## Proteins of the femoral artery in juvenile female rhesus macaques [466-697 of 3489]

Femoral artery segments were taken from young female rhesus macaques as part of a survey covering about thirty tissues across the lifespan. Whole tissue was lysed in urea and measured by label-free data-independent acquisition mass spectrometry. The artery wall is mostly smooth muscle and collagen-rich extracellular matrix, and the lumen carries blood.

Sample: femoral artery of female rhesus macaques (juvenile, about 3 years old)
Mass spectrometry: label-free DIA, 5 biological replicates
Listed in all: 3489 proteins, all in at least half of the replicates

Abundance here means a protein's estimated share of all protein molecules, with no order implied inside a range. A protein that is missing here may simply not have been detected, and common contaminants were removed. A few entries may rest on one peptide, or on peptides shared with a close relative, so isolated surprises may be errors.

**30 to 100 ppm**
Id,Protein
A0A1D5Q082,
A0A1D5Q0B2,
A0A1D5Q0H4,
A0A1D5Q284,
A0A1D5Q2R6,Purine rich element binding protein A
A0A1D5Q3M8,
A0A1D5Q473,
A0A1D5Q490,
A0A1D5Q5N1,
A0A1D5Q5N4,
A0A1D5Q5R9,
A0A1D5Q686,
A0A1D5QBF8,
A0A1D5QBY1,
A0A1D5QCV8,
A0A1D5QFC8,
A0A1D5QGS0,
A0A1D5QJ08,
A0A1D5QJG0,
A0A1D5QRL3,
A0A1D5QT60,
A0A1D5QV99,
A0A1D5QVT4,
A0A1D5QW71,
A0A1D5QZG2,
A0A1D5R005,
A0A1D5R1M9,S-phase kinase-associated protein 1
A0A1D5R3Z1,
A0A1D5R6V8,
A0A1D5R901,
A0A1D5RBQ9,
A0A1D5RED3,
A0A1D5RK31,
A0A1D5RL55,
ACO2,"Aconitate hydratase, mitochondrial"
ACTN2,F-actin cross-linking protein
AEBP1,Adipocyte enhancer-binding protein 1
AK2,"Adenylate kinase 2, mitochondrial"
AK3,Adenylate kinase 3
AKR1A1,Aldo-keto reductase family 1 member A1
ALDH1B1,aldehyde dehydrogenase (NAD(+))
ALDH1L2,10-formyltetrahydrofolate dehydrogenase
ALDH9A1,4-trimethylaminobutyraldehyde dehydrogenase
ANK1,Ankyrin-1
APOA1BP,NAD(P)H-hydrate epimerase
APOD,Apolipoprotein D
APOE,Apolipoprotein E
ARL6IP5,PRA1 family protein
ARPC1A,Actin-related protein 2/3 complex subunit
ARPC3,Actin-related protein 2/3 complex subunit 3
ATIC,Bifunctional purine biosynthesis protein ATIC
ATP5E,ATP synthase F1 subunit epsilon
ATP6,ATP synthase subunit a
BPGM,Phosphoglycerate mutase
C1QTNF5,Complement C1q tumor necrosis factor-related protein 5
C9,Complement component C9
CAPN2,Calpain-2 catalytic subunit
CAST,Calpastatin
CAVIN2,Caveolae associated protein 2
CBR1,Carbonyl reductase (NADPH)
CCT3,T-complex protein 1 subunit gamma
CCT4,T-complex protein 1 subunit delta
CCT5,T-complex protein 1 subunit epsilon
CCT7,T-complex protein 1 subunit eta
CD47,Leukocyte surface antigen CD47
CDH13,Cadherin-13
CFAP44,Cilia- and flagella-associated protein 44
CKM,Creatine kinase M-type
CLIC4,Chloride intracellular channel protein
CMPK1,UMP-CMP kinase
COPA,Coatomer subunit alpha
COX6C,Cytochrome c oxidase subunit 6C
CTTN,Src substrate cortactin
DCTN2,Dynactin subunit 2
DDAH1,Dimethylarginine dimethylaminohydrolase 1
DDOST,Dolichyl-diphosphooligosaccharide--protein glycosyltransferase 48 kDa subunit
DDX3X,RNA helicase
DECR1,"2,4-dienoyl-CoA reductase [(3E)-enoyl-CoA-producing], mitochondrial"
DHODH,Haptoglobin
DLAT,Dihydrolipoamide acetyltransferase component of pyruvate dehydrogenase complex
DNM3,Dynamin-3
DUSP3,Dual specificity protein phosphatase
DYNLRB1,Dynein light chain roadblock
EGK_00405,Exostosin-like 1
EGK_01855,Niban 1/2/3 domain-containing protein
EGK_03995,"Rabenosyn, RAB effector"
EGK_04742,Isocitrate dehydrogenase [NADP]
EGK_04889,Nucleolin
EGK_06115,Neuroblast differentiation-associated protein AHNAK
EGK_07457,UV excision repair protein RAD23
EGK_08570,Dynein light chain
EGK_09508,Tubulin beta chain
EGK_10489,Cytochrome c oxidase subunit 6B1
EGK_14307,Protein disulfide-isomerase
EGK_14701,RNA helicase
EGK_19775,hexokinase
EGK_21164,Ig-like domain-containing protein
EHD4,EH domain containing 4
ELOA,Large ribosomal subunit protein uL5
EMILIN1,EMILIN-1
ESYT1,Extended synaptotagmin-1
F1D882,Anti-quaternary epitope monoclonal antibody heavy chain
F6PV37,
F6QFM9,
F6QN95,
F6QPG9,
F6R8C7,
F6S703,
F6SHW5,
F6T0E0,
F6WA43,Uncharacterized protein
F7B4B7,
F7BKH1,
F7EFW1,Ectonucleoside triphosphate diphosphohydrolase 1
F7EGP4,
F7EU16,
F7F1P8,
F7FEL4,
F7FFN3,
F7FQN1,
F7GKI2,
F7H6A2,
F7HI62,Microtubule-associated proteins 1A/1B light chain 3B
FAHD2A,Fumarylacetoacetate hydrolase domain containing 2A
FANCI,FA complementation group I
FAU,FAU ubiquitin like and ribosomal protein S30 fusion
FHL5,Four and a half LIM domains protein 5
FLNB,Filamin-B isoform 4
FRZB,Secreted frizzled-related protein 3
G7MS36,
GALM,Aldose 1-epimerase
GCN1,60S acidic ribosomal protein P0
GDI1,Rab GDP dissociation inhibitor
GLRX,Glutaredoxin-1
GNAI2,Guanine nucleotide-binding protein G(i) subunit alpha-2
GNAQ,Guanine nucleotide-binding protein subunit alpha
GPX3,Glutathione peroxidase
GSTO1,Glutathione S-transferase omega
H2AC20,Histone H2A
H2AX,Histone H2A
H2AZ1,Histone H2A
H9EV60,
H9H2M7,
H9H302,Immunoglobulin lambda variable 3-9
HADH,"Hydroxyacyl-coenzyme A dehydrogenase, mitochondrial"
HAGH,"Hydroxyacylglutathione hydrolase, mitochondrial"
HAPLN3,Hyaluronan and proteoglycan link protein 3
HINT1,Histidine triad nucleotide-binding protein 1
HNRNPD,Heterogeneous nuclear ribonucleoprotein D0
HNRNPH1,Heteroous nuclear ribonucleoprotein H1
HSPA2,Heat shock-related 70 kDa protein 2
HSPA5,Endoplasmic reticulum chaperone BIP
I2CUK8,
I2CYD2,
IGFBP7,Insulin-like growth factor-binding protein 7
ITIH2,Inter-alpha-trypsin inhibitor heavy chain 2
JPT1,Jupiter microtubule associated homolog 1
LANCL1,Glutathione S-transferase LANCL1
LASP1,LIM and SH3 domain protein 1
LGALS3,Galectin
LIMS1,LIM and senescent cell antigen-like-containing domain protein
LMCD1,LIM and cysteine-rich domains protein 1
LOC106996346,Small ribosomal subunit protein uS2
LOC114669765,Sulfotransferase
LOC702046,Serpin B6
LOC705178,"Cytochrome b-c1 complex subunit Rieske, mitochondrial"
LOC706087,40S ribosomal protein S12
MAOA,Amine oxidase
MAP1B,Microtubule-associated protein 1B
MGP,Matrix Gla protein
MGST2,Microsomal glutathione S-transferase 2
MPST,Sulfurtransferase
MRGPRF,Mas-related G-protein coupled receptor member F
NDUFS1,"NADH-ubiquinone oxidoreductase 75 kDa subunit, mitochondrial"
PARVB,Parvin beta
PCBP2,Poly(rC) binding protein 2
PCMT1,Protein-L-isoaspartate O-methyltransferase
PDCD6IP,Programmed cell death 6-interacting protein
PDLIM4,PDZ and LIM domain protein 4
PGLS,6-phosphogluconolactonase
PHB2,Prohibitin
PKLR,Pyruvate kinase
PMP2,Myelin P2 protein
POSTN,Periostin
PPP1CA,Serine/threonine-protein phosphatase
PPP1CB,Serine/threonine-protein phosphatase
PRKAR1A,cAMP-dependent protein kinase type I-alpha regulatory subunit
PSMA1,Proteasome subunit alpha type
PSMA4,Proteasome subunit alpha type
PTGES3,Prostaglandin E synthase 3
PYCR3,Elongation factor 1-delta
PYGB,"Alpha-1,4 glucan phosphorylase"
RAB1B,small monomeric GTPase
RPL29,60S ribosomal protein L29
RPL38,Large ribosomal subunit protein eL38
RPLP2,Large ribosomal subunit protein P2
RPS13,Small ribosomal subunit protein uS15
RPS16,Small ribosomal subunit protein uS9
RTRAF,"RNA transcription, translation and transport factor protein"
SERPINB1,Leukocyte elastase inhibitor
SERPINB6,Serpin B6
SERPINF1,Serpin family F member 1
SERPINH1,Serpin H1
SGCD,Sarcoglycan delta
SLC25A13,"Electrogenic aspartate/glutamate antiporter SLC25A13, mitochondrial"
SLC25A24,Mitochondrial adenyl nucleotide antiporter SLC25A24
SND1,Staphylococcal nuclease domain-containing protein
SNTB1,Beta-1-syntrophin
SOD2,"Superoxide dismutase [Mn], mitochondrial"
SORBS3,Vinexin
SPTB,Spectrin beta chain
SQOR,"Sulfide:quinone oxidoreductase, mitochondrial"
SSPN,Sarcospan
ST13,ST13 Hsp70 interacting protein
SUCLG1,"Succinate--CoA ligase [ADP/GDP-forming] subunit alpha, mitochondrial"
SUCLG2,"Succinate--CoA ligase [GDP-forming] subunit beta, mitochondrial"
SYNPO2,Synaptopodin-2
SYPL1,Synaptophysin like 1
TCP1,T-complex protein 1 subunit alpha
TF,Serotransferrin
TPD52L2,TPD52 like 2
TUBA1B,Tubulin alpha chain
TUBA4A,Tubulin alpha chain
TUFM,Elongation factor Tu
UQCRC2,Ubiquinol-cytochrome c reductase core protein II
UQCRQ,Cytochrome b-c1 complex subunit 8
VDAC3,Non-selective voltage-gated ion channel VDAC3
VPS35,Vacuolar protein sorting-associated protein 35
VTN,Vitronectin
VWA1,von Willebrand factor A domain-containing protein 1
YWHAE,14-3-3 protein epsilon
YWHAG,14-3-3 protein gamma